**CDC42BPB CDC42 binding protein kinase beta in Bos taurus**

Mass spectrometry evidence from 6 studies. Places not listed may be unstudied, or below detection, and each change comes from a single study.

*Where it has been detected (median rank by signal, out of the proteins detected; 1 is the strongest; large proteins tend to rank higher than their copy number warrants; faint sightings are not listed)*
• arcuate nucleus — no. 650 of 4300 (1 study)
• kidney — no. 1200 of 5200 (1 study)
• anterior pituitary — no. 1400 of 3800 (1 study)
• MDBK cells — no. 1300 of 3100 (1 study)
• MDBK cells (Bos taurus with Caprine alphaherpesvirus 1) — no. 1400 of 3100 (1 study)
• blastocyst — no. 1300 of 2000 (1 study)
• testis — no. 2400 of 4400 (1 study)